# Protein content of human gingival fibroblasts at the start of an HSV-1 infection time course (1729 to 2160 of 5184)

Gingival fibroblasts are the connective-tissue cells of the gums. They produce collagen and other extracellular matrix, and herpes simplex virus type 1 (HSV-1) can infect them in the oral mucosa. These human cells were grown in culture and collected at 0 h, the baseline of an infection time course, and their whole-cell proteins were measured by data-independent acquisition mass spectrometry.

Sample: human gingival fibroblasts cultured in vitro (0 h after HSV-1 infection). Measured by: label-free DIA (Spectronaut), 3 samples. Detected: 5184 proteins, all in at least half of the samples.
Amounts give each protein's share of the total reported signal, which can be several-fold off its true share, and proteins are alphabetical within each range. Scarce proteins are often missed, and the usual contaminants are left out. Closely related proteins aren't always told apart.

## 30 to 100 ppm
Amyloid-beta A4 protein (A0A140VJC8); Fibrinogen gamma chain (A0A140VJJ6); Ribose-phosphate diphosphokinase (A0A140VK41); Apolipoprotein M (A0A1U9X793); Proteasome subunit beta (A0A1U9X8E3); Leucine-rich repeat-containing protein 57 (A0A3B3ISV5); Thyroxine-binding globulin (A0A3G1HEF1); Ubiquitin carboxyl-terminal hydrolase (A0A7G6J4N4); Translocating chain-associated membrane protein (A8K032).
NADH dehydrogenase [ubiquinone] iron-sulfur protein 7, mitochondrial (A8K0V6); Volume-regulated anion channel subunit LRRC8A (A8K1C7); cDNA FLJ78131, highly similar to Homo sapiens nipsnap homolog 1 (C. elegans) (NIPSNAP1), mRNA (A8K4I8); Striatin-interacting protein 1 (A8K4U4); cDNA FLJ76820 (A8K544); cDNA FLJ78246, highly similar to Homo sapiens splicing factor 3a, subunit 3, 60kDa (SF3A3), mRNA (A8K566); Large ribosomal subunit protein bL19m (A8K5D5); Vesicle-fusing ATPase (A8K5D8); Sodium-coupled neutral amino acid symporter 2 (A8K6H9).
Spartin (A8K6Q9); Phosphoinositide phospholipase C (A8K8F9); HBS1-like protein (A8K9E1); Neurolysin, mitochondrial (A8K9T8); General transcription factor II-I (A8K9W7); EGF-containing fibulin-like extracellular matrix protein 1 (A8KAJ3); Golgin subfamily A member 5 (A8KAL2); Active breakpoint cluster region-related protein (ABR); Costars family protein ABRACL (ABRACL).
Short-chain specific acyl-CoA dehydrogenase, mitochondrial (ACADS); Short/branched chain specific acyl-CoA dehydrogenase, mitochondrial (ACADSB); Acyl-coenzyme A thioesterase 13 (ACOT13); Actin-like protein (ACT); Acylphosphatase-1 (ACYP1); Alpha-adducin (ADD1); Acireductone dioxygenase (ADI1); Alkyldihydroxyacetonephosphate synthase, peroxisomal (AGPS); Delta-1-pyrroline-5-carboxylate dehydrogenase, mitochondrial (ALDH4A1).
Methylmalonate-semialdehyde/malonate-semialdehyde dehydrogenase [acylating], mitochondrial (ALDH6A1); Chitobiosyldiphosphodolichol beta-mannosyltransferase (ALG1); Dolichyl-phosphate beta-glucosyltransferase (ALG5); Rabankyrin-5 (ANKFY1); Ankyrin repeat domain-containing protein 50 (ANKRD50); Anthrax toxin receptor 1 (ANTXR1); ADP-ribosylation factor GTPase-activating protein 1 (ARFGAP1); Rho GTPase-activating protein 17 (ARHGAP17); Rho GTPase-activating protein 35 (ARHGAP35).
Rho guanine nucleotide exchange factor 2 (ARHGEF2); LisH domain-containing protein ARMC9 (ARMC9); Armadillo repeat-containing X-linked protein 3 (ARMCX3); Ceramidase (ASAH1); ATPase inhibitor, mitochondrial (ATP5IF1); V-type proton ATPase subunit D (ATP6V1D); V-type proton ATPase subunit F (ATP6V1F); ATP synthase protein 8 (ATP8); RING-box protein 2 (B2R4X4).
Protein phosphatase 1G (B2R665); Transportin-3 (B2R6H7); cDNA, FLJ93255, highly similar to Homo sapiens solute carrier family 7 (cationic amino acidtransporter, y+ system), member 1 (SLC7A1), mRNA (B2R728); Ras-related protein Rab (B2R7I9); cDNA, FLJ94187, highly similar to Homo sapiens CD99 antigen (CD99), mRNA (B2R932); Trafficking protein particle complex subunit (B2RA50); Pantetheinase (B2RAN2); Glutamine--fructose-6-phosphate transaminase (isomerizing) (B2RB90); NEDD8-activating enzyme E1 catalytic subunit (B2RBP3).
Non-specific serine/threonine protein kinase (B2RCM6); CCN family member 2 (B2RCP7); Carboxymethylenebutenolidase homolog (B2RD36); Actin-related protein 10 (B2RDG9); 5'-3' exoribonuclease (B3KMC9); PTB domain-containing engulfment adapter protein 1 (B3KN52); Actin-related protein 2/3 complex subunit 5 (B3KPC7); Bisphosphoglycerate mutase (B3KUR3); DNA replication licensing factor MCM2 (B3KXZ4).
cDNA FLJ54595, highly similar to Golgi reassembly-stacking protein 2 (B4DEI4); Gap junction protein (B4DI81); AP-3 complex subunit delta-1 (B4DIH9); Protein-glutamine gamma-glutamyltransferase 2 (B4DIT7); Inactive carboxypeptidase-like protein X2 (B4DK28); Ubiquitin-conjugating enzyme E2 Z (B4DL66); cDNA FLJ59351, highly similar to Striatin-4 (B4DMU7); Periodic tryptophan protein 1 homolog (B4DNL1); Aminopeptidase N (B4DPH5).
cDNA FLJ55125 (B4DPH8); cDNA FLJ53075, highly similar to Kininogen-1 (B4DPP8); Lysophosphatidic acid receptor 1 (B4DQ18); Dynactin subunit 5 (B4DS97); cDNA FLJ56149, highly similar to Tax1-binding protein 1 (B4DSG5); Integrin alpha-1 (B4DTY8); cDNA FLJ51771, highly similar to SWI/SNF-related matrix-associatedactin-dependent regulator of chromatin subfamily A member5 (B4DZC0); Monocarboxylate transporter 1 (B4E106); Fibrinogen beta chain (B4E1D3).
cDNA FLJ56289, highly similar to Homo sapiens sperm specific antigen 2 (SSFA2), mRNA (B4E2E5); G-rich sequence factor 1 (B7Z3R7); cDNA FLJ54018, highly similar to PDZ and LIM domain protein 5 (B7Z481); Serine/threonine-protein phosphatase 2A 56 kDa regulatory subunit (B7Z5X1); P2X purinoceptor (B7Z6W8); Cadherin-13 (B7Z9B1); Bcl-2-associated transcription factor 1 (BCLAF1); Dual E2 ubiquitin-conjugating enzyme/E3 ubiquitin-protein ligase BIRC6 (BIRC6); Vesicle transport protein SEC20 (BNIP1).
3'(2'),5'-bisphosphate nucleotidase 1 (BPNT1); Transcription factor BTF3 (BTF3); Transcription factor BTF3 (BTF3L4); Calcium voltage-gated channel auxiliary subunit alpha2delta 1 (CACNA2D1); Calcium-binding and coiled-coil domain-containing protein 2 (CALCOCO2); Calcium homeostasis modulator protein 5 (CALHM5); Calcium-regulated heat-stable protein 1 (CARHSP1); Coiled-coil and C2 domain-containing protein 1A (CC2D1A); Cell division cycle and apoptosis regulator protein 1 (CCAR1).
CD276 antigen (CD276); CDK5 regulatory subunit-associated protein 3 (CDK5RAP3); CCAAT/enhancer-binding protein beta (CEBPB); Centrosomal protein of 170 kDa (CEP170); Cholesin (CHLSN); Calcineurin B homologous protein 1 (CHP1); Anamorsin (CIAPIN1); CDGSH iron-sulfur domain-containing protein 2 (CISD2); Chloride intracellular channel protein 6 (CLIC6).
Clathrin interactor 1 (CLINT1); Cleft lip and palate associated transmembrane protein 1 isoform 1 (CLPTM1); ATP-dependent clpX-like chaperone, mitochondrial (CLPX); Clustered mitochondria protein homolog (CLUH); CCHC-type zinc finger nucleic acid binding protein (CNBP); CCR4-NOT transcription complex subunit 1 (CNOT1); Protein canopy homolog 4 (CNPY4); Cytochrome c oxidase assembly factor 3 homolog, mitochondrial (COA3); Bifunctional coenzyme A synthase (COASY).
Collectin-12 (COLEC12); COMM domain-containing protein 2 (COMMD2); COP9 signalosome complex subunit 5 (COPS5); Cytochrome c oxidase assembly protein COX20, mitochondrial (COX20); Cytochrome c oxidase subunit 7A2-like, mitochondrial (COX7A2L); Cytochrome c oxidase subunit 7C, mitochondrial (COX7C); Cleavage and polyadenylation specificity factor subunit 6 (CPSF6); Cysteine-rich protein 1 (CRIP1); Casein kinase I isoform alpha (CSNK1A1).
Casein kinase II subunit beta (CSNK2B); Cullin-2 (CUL2); Cullin-4A (CUL4A); Cullin-4B (CUL4B); Cullin-5 (CUL5); Sterol 26-hydroxylase, mitochondrial (CYP27A1); Cysteine-rich and transmembrane domain-containing protein 1 (CYSTM1); CXXC motif containing zinc binding protein (CZIB); non-specific serine/threonine protein kinase (D7RF68).
Small ribosomal subunit protein mS29 (DAP3); Deoxycytidine kinase (DCK); Deoxycytidylate deaminase (DCTD); RNA helicase (DDX46); Short-chain dehydrogenase/reductase 3 (DHRS3); ATP-dependent RNA helicase DHX29 (DHX29); Oxysterol-binding protein (DKFZp686C0249); Uncharacterized protein DKFZp686M0562 (DKFZp686M0562); Uncharacterized protein DKFZp686M0619 (DKFZp686M0619).
Disks large homolog 1 (DLG1); Dedicator of cytokinesis 1 (DOCK1); Dipeptidyl peptidase 2 (DPP7); Dipeptidyl peptidase 9 (DPP9); Dihydropyrimidinase (DPYS); Dr1-associated corepressor (DRAP1); Developmentally-regulated GTP-binding protein 1 (DRG1); Developmentally-regulated GTP-binding protein 2 (DRG2); D-aminoacyl-tRNA deacylase (DTD1).
Dynein light chain Tctex-type 3 (DYNLT3); Dynamin-like 120 kDa protein, mitochondrial (E5KLM1); Eukaryotic translation elongation factor 1 epsilon-1 (EEF1E1); Elongation factor-like GTPase 1 (EFL1); Interferon-induced, double-stranded RNA-activated protein kinase (EIF2AK2); Translation initiation factor eIF2B subunit delta (EIF2B4); eIF-2B GDP-GTP exchange factor subunit epsilon (EIF2B5); Eukaryotic translation initiation factor 3 subunit G (EIF3G); Eukaryotic translation initiation factor 4E (EIF4E).
EMAP like 1 (EML1); EGF domain-specific O-linked N-acetylglucosamine transferase (EOGT); Erythrocyte membrane protein band 4.1 like 2 (EPB41L2); Ectopic P-granules 5 autophagy tethering factor (EPG5); Endoplasmic reticulum lectin (ERLEC1); Exocyst complex component 2 (EXOC2); Exocyst complex component 3 (EXOC3); Exocyst complex component 7 (EXOC7); Exocyst complex component 8 (EXOC8).
Coagulation factor X (F10); FAS-associated factor 2 (FAF2); Fibrillin-2 (FBN2); Flap endonuclease 1 (FEN1); FHF complex subunit HOOK interacting protein 2A (FHIP2A); Four and a half LIM domains protein 3 (FHL3); Pre-mRNA 3'-end-processing factor FIP1 (FIP1L1); Peptidyl-prolyl cis-trans isomerase FKBP8 (FKBP8); Galactose mutarotase (GALM).
Polypeptide N-acetylgalactosaminyltransferase 2 (GALNT2); Golgi-specific brefeldin A-resistance guanine nucleotide exchange factor 1 (GBF1); Golgi to ER traffic protein 4 homolog (GET4); GDP-L-fucose synthase (GFUS); Golgi apparatus protein 1 (GLG1); Glutamine synthetase (GLUL); Guanine nucleotide-binding protein subunit alpha-13 (GNA13); Golgin subfamily A member 2 (GOLGA2); Golgi integral membrane protein 4 (GOLIM4).
Golgi-associated PDZ and coiled-coil motif-containing protein (GOPC); Glypican-1 (GPC1); Glycogen synthase kinase-3 beta (GSK3B); Histone H1.10 (H1-10); Histone H1.3 (H1-3); Intracellular hyaluronan-binding protein 4 (HABP4); Histone deacetylase 1 (HDAC1); 3-hydroxyisobutyryl-CoA hydrolase, mitochondrial (HIBCH); Heterogeneous nuclear ribonucleoprotein H2 (HNRNPH2).
Estradiol 17-beta-dehydrogenase 11 (HSD17B11); Hsp70-binding protein 1 (HSPBP1); Insulin-degrading enzyme (IDE); Isocitrate dehydrogenase (IDH3B); IQ motif containing GTPase activating protein 3 (IQGAP3); Interleukin 1 receptor associated kinase 1 (IRAK1); Immunity-related GTPase family Q protein (IRGQ); Ubiquitin-like protein ISG15 (ISG15); Integrin alpha-2 (ITGA2).
KIAA1217 (KIAA1217); Kinesin family member 13A (KIF13A); Kynurenine--oxoglutarate transaminase 3 (KYAT3); Ragulator complex protein LAMTOR2 (LAMTOR2); Lipase maturation factor 2 (LMF2); Lysyl oxidase homolog (LOX); LRP10 protein (LRP10); Leucine rich repeat (In FLII) interacting protein 1, isoform CRA_c (LRRFIP1); Large subunit GTPase 1 homolog (LSG1).
U6 snRNA-associated Sm-like protein LSm4 (LSM4); Acyl-protein thioesterase 2 (LYPLA2); Leucine zipper transcription factor-like protein 1 (LZTFL1); Magnesium transporter protein 1 (MAGT1); Microtubule-associated protein 1 light chain 3 beta 2 (MAP1LC3B2); Dual specificity mitogen-activated protein kinase kinase 1 (MAP2K1); Mitogen-activated protein kinase kinase kinase 20 (MAP3K20); Mitochondrial antiviral-signaling protein (MAVS); DNA replication licensing factor MCM6 (MCM6).
Methionine aminopeptidase 1 (METAP1); Migration and invasion enhancer 1 (MIEN1); Alternative protein MKKS (MKKS); MOB-like protein phocein (MOB4); Helicase MOV-10 (MOV10); DBH-like monooxygenase protein 1 (MOXD1); 3-mercaptopyruvate sulfurtransferase (MPST); Large ribosomal subunit protein uL13m (MRPL13); 39S ribosomal protein L22, mitochondrial (MRPL22).
Large ribosomal subunit protein mL38 (MRPL38); Large ribosomal subunit protein mL45 (MRPL45); Large ribosomal subunit protein mL46 (MRPL46); Large ribosomal subunit protein uL29m (MRPL47); Large ribosomal subunit protein bL9m (MRPL9); Small ribosomal subunit protein mS40 (MRPS18B); Mitochondrial ribosomal protein S22 (MRPS22); Metastasis-associated protein MTA2 (MTA2); Diphosphomevalonate decarboxylase (MVD).
Unconventional myosin-Ie (MYO1E); N-alpha-acetyltransferase 50 (NAA50); NEDD8-activating enzyme E1 regulatory subunit (NAE1); Gamma-soluble NSF attachment protein (NAPG); Nuclear receptor coactivator 5 (NCOA5); Neuronal calcium sensor 1 (NCS1); NEDD4 family-interacting protein 1 (NDFIP1); NADH dehydrogenase [ubiquinone] 1 alpha subcomplex subunit 12 (NDUFA12); NADH dehydrogenase [ubiquinone] 1 alpha subcomplex subunit 9, mitochondrial (NDUFA9).
Arginine-hydroxylase NDUFAF5, mitochondrial (NDUFAF5); NADH dehydrogenase [ubiquinone] 1 beta subcomplex subunit 8, mitochondrial (NDUFB8); NADH dehydrogenase [ubiquinone] 1 beta subcomplex subunit 9 (NDUFB9); Nuclear factor NF-kappa-B p100 subunit (NFKB2); NHL repeat-containing protein 2 (NHLRC2); Protein NipSnap homolog 2 (NIPSNAP2); Neurogenic locus notch homolog protein 2 (NOTCH2); Probable aminopeptidase NPEPL1 (NPEPL1); Protein N-terminal asparagine amidohydrolase (NTAN1).
Netrin-1 (NTN1); Diphosphoinositol polyphosphate phosphohydrolase 2 (NUDT4); Nuclear pore complex protein Nup98-Nup96 (NUP98); Protein O-GlcNAcase (OGA); PACSIN2 protein (PACSIN2); Bifunctional 3'-phosphoadenosine 5'-phosphosulfate synthase 1 (PAPSS1); Protein PAXX (PAXX); Pyruvate carboxylase, mitochondrial (PC); Poly(rC) binding protein 2 (PCBP2).
Phosphoenolpyruvate carboxykinase (GTP) (PCK2); Programmed cell death protein 6 (PDCD6); Phosphodiesterase 6D (PDE6D); Pyridoxal kinase (PDXK); Peflin (PEF1); Phosphoribosylformylglycinamidine synthase (PFAS); Prefoldin subunit 4 (PFDN4); Serine/threonine-protein phosphatase PGAM5, mitochondrial (PGAM5); PITH domain-containing protein 1 (PITHD1).
Phosphatidylinositol transfer protein beta isoform (PITPNB); Phospholipase A-2-activating protein (PLAA); 1-phosphatidylinositol 4,5-bisphosphate phosphodiesterase beta-3 (PLCB3); Pleckstrin homology domain-containing family O member 2 (PLEKHO2); Plasminogen receptor (KT) (PLGRKT); Protein PML (PML); Phosphomevalonate kinase (PMVK); Polyribonucleotide nucleotidyltransferase 1, mitochondrial (PNPT1); DNA-directed RNA polymerases I and III subunit RPAC1 (POLR1C).
Processing of 1, ribonuclease P/MRP subunit (S. cerevisiae) (POP1); Periostin (POSTN); POTE ankyrin domain family member F (POTEF); Phosphopantothenate--cysteine ligase (PPCS); Liprin-beta-1 (PPFIBP1); PPFIA binding protein 2 (PPFIBP2); Peptidyl-prolyl cis-trans isomerase (PPIA); Peptidyl-prolyl cis-trans isomerase (PPIH); 5'-AMP-activated protein kinase subunit gamma-1 (PRKAG1).
Pre-mRNA-processing factor 40 homolog A (PRPF40A); ribose-phosphate diphosphokinase (PRPS1); Proline rich coiled-coil 2C (PRRC2C); Proteasome assembly chaperone 4 (PSMG4); Parathymosin (PTMS); Tyrosine-protein phosphatase non-receptor type 23 (PTPN23); Receptor-type tyrosine-protein phosphatase F (PTPRF); Putative peptidyl-tRNA hydrolase PTRHD1 (PTRHD1); Transcriptional activator protein Pur-alpha (PURA).
Transcriptional regulator protein Pur-beta (PURB); Carbonyl reductase (NADPH) (Q53F60); Tetratricopeptide repeat protein 1 (Q53GE7); V-type proton ATPase subunit a (Q53X12); DnaJ homolog subfamily A member 3, mitochondrial (Q59E88); Double-stranded RNA-specific adenosine deaminase (Q59EC0); Protein kinase C inhibitor-2 (Q8WYJ5); Integral membrane protein 2 (Q9NX12); KH domain-containing RNA-binding protein QKI (QKI).
RAB3 GTPase activating non-catalytic protein subunit 2 (RAB3GAP2); RAB3A interacting protein like 1 (RAB3IL1); Ras-related protein Rab-8B (RAB8B); Geranylgeranyl transferase type-2 subunit alpha (RABGGTA); E3 SUMO-protein ligase RanBP2 (RANBP2); Ras GTPase-activating protein 1 (RASA1); RNA-binding protein 4 (RBM4); RNA binding motif single stranded interacting protein 2 (RBMS2); RNA binding protein with multiple splicing (RBPMS).
Retinol dehydrogenase 10 (RDH10); Retinol dehydrogenase 11 (RDH11); RELA proto-oncogene, NF-kB subunit (RELA); Protein RFT1 homolog (RFT1); Rapamycin-insensitive companion of mTOR (RICTOR); E3 ubiquitin-protein ligase RNF213 (RNF213); Ribosomal protein uL24-like (RPL26L1); Ubiquitin-ribosomal protein eS31 fusion protein (RPS27A); Ras-related GTP-binding protein A (RRAGA).
Ribonucleoside-diphosphate reductase large subunit (RRM1); U3 small nucleolar RNA-interacting protein 2 (RRP9); Protein S100-A16 (S100A16); Deoxynucleoside triphosphate triphosphohydrolase SAMHD1 (SAMHD1); Sorting and assembly machinery component 50 homolog (SAMM50); U4/U6.U5 tri-snRNP-associated protein 1 (SART1); Selenoprotein M (SELENOM); Serine incorporator 1 (SERINC1); N-sulphoglucosamine sulphohydrolase (SGSH).
SH2 domain-containing protein 4A (SH2D4A); Endophilin-B2 (SH3GLB2); Superkiller complex protein 3 (SKIC3); Solute carrier family 15 member 4 (SLC15A4); Zinc transporter 7 (SLC30A7); Organic cation transporter-like protein 2 (SLC67A1); Schlafen family member 5 (SLFN5); SRA stem-loop-interacting RNA-binding protein, mitochondrial (SLIRP); Structural maintenance of chromosomes protein 1A (SMC1A).
Sphingomyelin phosphodiesterase 4 (SMPD4); Synaptosomal-associated protein 23 (SNAP23); Alpha-synuclein (SNCA); Sorting nexin-17 (SNX17); Sorting nexin-18 (SNX18); Sorting nexin-27 (SNX27); Vinexin (SORBS3); Signal peptidase complex subunit 1 (SPCS1); SPRY domain-containing protein 4 (SPRYD4).
Serine/arginine repetitive matrix protein 2 (SRRM2); Serrate RNA effector molecule homolog (SRRT); Serine/arginine-rich splicing factor 5 (SRSF5); Signal transducer and activator of transcription (STAT3); Serine/threonine-protein kinase 10 (STK10); Striatin (STRN); Syntaxin-4 (STX4); Syntaxin-8 (STX8); Syntaxin-binding protein 3 (STXBP3).
Syntaxin-binding protein 5 (STXBP5); Sad1 and UNC84 domain containing 2 (SUN2); FACT complex subunit SPT16 (SUPT16H); Syncoilin (SYNC); Nesprin-1 (SYNE1); Transforming acidic coiled-coil containing protein 1 (TACC1); TATA-box binding protein associated factor 15 (TAF15); Tapasin (TAPBP); Tax1-binding protein 3 (TAX1BP3).
Serine/threonine-protein kinase TBK1 (TBK1); TAR DNA-binding protein 43 (TDP43); Protein THEM6 (THEM6); THO complex subunit 3 (THOC3); THUMP domain-containing protein 1 (THUMPD1); Nucleolysin TIAR (TIAL1); Mitochondrial import inner membrane translocase subunit Tim8 A (TIMM8A); Zona occludens protein 1 (TJP1); Transmembrane BAX inhibitor motif containing 1 (TMBIM1).
Transmembrane emp24 domain-containing protein 4 (TMED4); Transmembrane protein 106B (TMEM106B); Transmembrane protein 120A (TMEM120A); TMEM214 protein (TMEM214); Transmembrane protein 263 (TMEM263); ER membrane protein complex subunit 4 (TMEM85); Thioredoxin-related transmembrane protein 2 (TMX2); Thioredoxin-related transmembrane protein 4 (TMX4); Transportin-2 (TNPO2).
Tensin-1 (TNS1); Tensin-1 (TNS3); Mitochondrial import receptor subunit TOM5 homolog (TOMM5); Tumor protein p53-inducible protein 11 (TP53I11); Quinone oxidoreductase PIG3 (TP53I3); Trafficking protein particle complex subunit 3 (TRAPPC3); Cdc42-interacting protein 4 (TRIP10); Tumor susceptibility gene 101 protein (TSG101); Translin-associated protein X (TSNAX).
Tubulin--tyrosine ligase-like protein 12 (TTLL12); Twinfilin actin binding protein 2 (TWF2); SUMO-activating enzyme subunit 2 (UBA2); Ubiquitin-associated and SH3 domain-containing protein B (UBASH3B); Ubiquitin-protein ligase E3C (UBE3C); Ubiquitin carboxyl-terminal hydrolase isozyme L3 (UCHL3); Ubiquitin carboxyl-terminal hydrolase (UCHL5); Ubiquitin-fold modifier-conjugating enzyme 1 (UFC1); Cytochrome b-c1 complex subunit 7 (UQCRB).
Ubiquitin carboxyl-terminal hydrolase 15 (USP15); Vesicle-associated membrane protein 5 (VAMP5); Vasodilator-stimulated phosphoprotein (VASP); WD repeat-containing protein 26 (WDR26); Methylosome protein WDR77 (WDR77); Protein Wnt-5b (WNT5B); Exportin-7 (XPO7); Yip1 domain family member 4 (YIPF4); Zinc finger protein 207 (ZNF207).